## TG 22:6_44:8

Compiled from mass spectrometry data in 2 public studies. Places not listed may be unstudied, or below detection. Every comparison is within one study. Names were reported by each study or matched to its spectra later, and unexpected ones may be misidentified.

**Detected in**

liver (Mus musculus) | 1 study
liver tumor (Mus musculus) | 1 study

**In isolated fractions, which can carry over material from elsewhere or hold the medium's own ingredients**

SH-SY5Y cells, endolysosomes (Homo sapiens) | 1 study

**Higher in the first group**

tumor vs adjacent liver, high fat diet with diethylnitrosamine — hepatocellular carcinoma tumor tissue of adult male C57BL/6N mice vs liver of adult male C57BL/6N mice — 9.8x (n=4)